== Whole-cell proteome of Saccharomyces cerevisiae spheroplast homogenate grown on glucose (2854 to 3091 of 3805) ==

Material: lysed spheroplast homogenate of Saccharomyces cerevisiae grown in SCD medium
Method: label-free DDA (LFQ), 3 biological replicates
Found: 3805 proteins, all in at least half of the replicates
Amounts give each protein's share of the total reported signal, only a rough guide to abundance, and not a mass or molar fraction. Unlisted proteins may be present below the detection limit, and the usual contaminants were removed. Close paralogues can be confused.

VPS24: 16 ppm; YML131W: 16 ppm; RTT107: 16 ppm; TVP23: 16 ppm; AIM25: 16 ppm; RNR3: 16 ppm; CCH1: 16 ppm; SEC9: 16 ppm; RIB2: 16 ppm; IST3: 16 ppm; BCS1: 16 ppm; SEC5: 16 ppm; MRS1: 16 ppm; YBR287W: 16 ppm; RGI1: 16 ppm; ALY1: 16 ppm, found in 2 of 3; SSF2: 16 ppm; COG8: 16 ppm.
FIP1: 16 ppm; HAL5: 16 ppm; NAF1: 16 ppm; DSS4: 16 ppm; NUF2: 16 ppm; ARG2: 16 ppm; LRS4: 16 ppm; MAF1: 16 ppm; HTL1: 16 ppm; OPT1: 16 ppm; GPN2: 16 ppm; HSF1: 16 ppm; EKI1: 16 ppm; IOC4: 16 ppm; TUB4: 16 ppm; PCF11: 16 ppm; PDR17: 16 ppm; LDO45: 15 ppm.
BNI4: 15 ppm; MTF2: 15 ppm; MAD2: 15 ppm; YOR238W: 15 ppm; TFB2: 15 ppm; NAM8: 15 ppm; COG6: 15 ppm; ALG11: 15 ppm; HEM14: 15 ppm; CDC8: 15 ppm; OCH1: 15 ppm; FBP26: 15 ppm; STE14: 15 ppm; SNA3: 15 ppm; AIR1: 15 ppm; TFB3: 15 ppm; YEH1: 15 ppm; ZNG1: 15 ppm.
IVY1: 15 ppm; MED8: 15 ppm; ALG6: 15 ppm; BET4: 15 ppm; YER010C: 15 ppm; YPR098C: 15 ppm, found in 2 of 3; YPL067C: 15 ppm; YEH2: 15 ppm; MSP1: 15 ppm; CPR2: 15 ppm; WHI4: 15 ppm; POP8: 15 ppm; XDJ1: 15 ppm; IES4: 15 ppm; MOB2: 15 ppm; GIP3: 15 ppm; DIB1: 15 ppm; BEM1: 15 ppm.
TRX3: 15 ppm; RAD3: 15 ppm; SCY1: 15 ppm; CWC2: 15 ppm; TRM13: 15 ppm; VTC5: 15 ppm; KCS1: 15 ppm; SCO2: 15 ppm, found in 2 of 3; PTR2: 15 ppm; PPM1: 15 ppm; STE5: 15 ppm; AIM10: 15 ppm; SRB8: 15 ppm; UPF3: 15 ppm; ORC5: 15 ppm; SRB6: 15 ppm; MTQ2: 14 ppm, found in 2 of 3; YPR011C: 14 ppm.
CAT5: 14 ppm; ROY1: 14 ppm; MNL2: 14 ppm; MPM1: 14 ppm; YHR138C: 14 ppm; IRA2: 14 ppm; YDR514C: 14 ppm; GPX2: 14 ppm; YMR155W: 14 ppm; STE6: 14 ppm; MUP1: 14 ppm; RAD50: 14 ppm; STB3: 14 ppm; SWI6: 14 ppm; CRZ1: 14 ppm; SKG1: 14 ppm; TCO89: 14 ppm; POP1: 14 ppm.
SAM37: 14 ppm; DCR2: 14 ppm; FOB1: 14 ppm; CBP2: 14 ppm; CAC2: 14 ppm; MAG2: 14 ppm; TRS130: 14 ppm; DSD1: 14 ppm; TFB4: 14 ppm; MED11: 14 ppm; SPC29: 14 ppm; TAD3: 14 ppm; CHS7: 14 ppm; ACF4: 14 ppm; LSM8: 14 ppm; LAG2: 14 ppm; SAC7: 14 ppm; CYR1: 14 ppm.
SKY1: 14 ppm; DAS1: 14 ppm, found in 2 of 3; SEC59: 14 ppm; DCD1: 14 ppm; YAE1: 14 ppm; VPS54: 14 ppm; GSY2: 14 ppm; ERP6: 14 ppm; MST1: 14 ppm; ZRT2: 14 ppm; YMR124W: 14 ppm; GCR2: 14 ppm; FRQ1: 14 ppm; YEL043W: 14 ppm; DAD1: 14 ppm; DUN1: 14 ppm; LAA1: 14 ppm; BRE2: 14 ppm.
ZTA1: 14 ppm; YSP2: 14 ppm; RMD1: 14 ppm; YBR220C: 14 ppm; RRG7: 14 ppm; HSP26: 14 ppm; SPT8: 14 ppm; SET3: 14 ppm; PPM2: 14 ppm; MPP6: 14 ppm; MRPL44: 14 ppm; SAT4: 14 ppm, found in 2 of 3; CIA1: 14 ppm; YOL107W: 14 ppm; ASK10: 14 ppm; SGM1: 14 ppm; OPI10: 14 ppm; BUD6: 14 ppm.
SIR4: 14 ppm; TAF8: 14 ppm; INO80: 14 ppm; FKH1: 13 ppm; IPT1: 13 ppm; UTR1: 13 ppm; CWC15: 13 ppm; LCB5: 13 ppm; POP5: 13 ppm; SDC1: 13 ppm; CHS2: 13 ppm; CEM1: 13 ppm; DPB2: 13 ppm; PDC2: 13 ppm; CWC25: 13 ppm; THP3: 13 ppm; SQS1: 13 ppm; ENT4: 13 ppm.
SWC4: 13 ppm; BOI2: 13 ppm; CTK3: 13 ppm; LOT6: 13 ppm; AXL2: 13 ppm; MET8: 13 ppm; YPL162C: 13 ppm; PXL1: 13 ppm; BTS1: 13 ppm; YIL161W: 13 ppm; SKG3: 13 ppm; PTR3: 13 ppm, found in 2 of 3; GCN2: 13 ppm; NUT2: 13 ppm, found in 2 of 3; POL31: 13 ppm; PRP8: 13 ppm; OCT1: 13 ppm; YLR108C: 13 ppm.
PMT7: 13 ppm; HSP42: 13 ppm; PRP21: 13 ppm; YJR011C: 13 ppm; MSC2: 13 ppm; MRX1: 13 ppm; RKM3: 13 ppm; YDR286C: 13 ppm; YAP1: 13 ppm; ALD2: 13 ppm; SSU72: 13 ppm; UBP8: 13 ppm; COQ10: 13 ppm; YAF9: 13 ppm; MSB2: 13 ppm; PMC1: 13 ppm; TRS85: 13 ppm; MHP1: 13 ppm.
IRA1: 13 ppm; YJL049W: 13 ppm; UBC12: 13 ppm; YHC1: 13 ppm; KIN1: 13 ppm; PRP24: 13 ppm, found in 2 of 3; VBA1: 13 ppm; PSR1: 13 ppm; MUM2: 13 ppm; YFH7: 13 ppm; CTO1: 13 ppm; TIM22: 13 ppm; RHO4: 13 ppm; YBR138C: 13 ppm; PNG1: 13 ppm; YBR197C: 13 ppm; PPH3: 13 ppm; RAV1: 13 ppm.
MIX14: 13 ppm; TTI1: 13 ppm; GIS1: 13 ppm; INP52: 13 ppm.